# Gallus gallus GMP synthase (glutamine-hydrolyzing) (GMPS)

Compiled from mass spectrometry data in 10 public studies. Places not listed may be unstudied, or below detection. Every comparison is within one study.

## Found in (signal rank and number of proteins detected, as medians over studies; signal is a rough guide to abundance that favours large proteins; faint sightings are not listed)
- DT40 cells; no. 410 of 5100 (2 studies, 260 to 560)
- bursa of Fabricius (Gallus gallus with Reticuloendotheliosis virus); no. 530 of 5600 (1 study)
- midbrain; no. 600 of 5800 (1 study)
- liver; no. 680 of 3300 (2 studies, 580 to 770)
- brain; no. 1000 of 6300 (1 study)
- chondrogenic micromass culture; no. 1300 of 5900 (1 study)
- embryonic fibroblasts; no. 1100 of 2300 (1 study)

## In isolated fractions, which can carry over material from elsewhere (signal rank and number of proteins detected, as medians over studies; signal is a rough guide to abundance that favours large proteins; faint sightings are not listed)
- DT40 cells, chromatin; no. 240 of 4200 (1 study)

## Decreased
- chondrogenic micromass cultures from chicken embryonic limb bud chondroprogenitor cells; day 15 vs day 1 of chondrogenic culture: 1.6× (n=3)

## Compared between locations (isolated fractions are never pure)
- Gallus gallus embryo cells; migrasomes (trypsin) vs cell body: 1.4× lower (n=2)